APZ42_021874, Nuclear transport factor, Daphnia magna [A0A0P5YMM2]

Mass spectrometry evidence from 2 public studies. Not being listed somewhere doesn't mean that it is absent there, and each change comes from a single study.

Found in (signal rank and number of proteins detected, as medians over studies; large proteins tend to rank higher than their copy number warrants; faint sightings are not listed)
gut | #630 of 5000 (1 study)
whole body | #820 of 4400 (1 study)
whole organism | #980 of 2300 (1 study)